LOC100804855, Uncharacterized protein, Glycine max

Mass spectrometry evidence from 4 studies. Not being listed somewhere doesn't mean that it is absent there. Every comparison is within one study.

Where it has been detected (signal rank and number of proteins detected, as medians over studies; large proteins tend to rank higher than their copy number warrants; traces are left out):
radicle	no. 1600 of 3100 (1 study)
root	no. 3000 of 5500 (1 study)
leaf	no. 3600 of 7200 (1 study)
alternative protein food	no. 2900 of 4300 (1 study)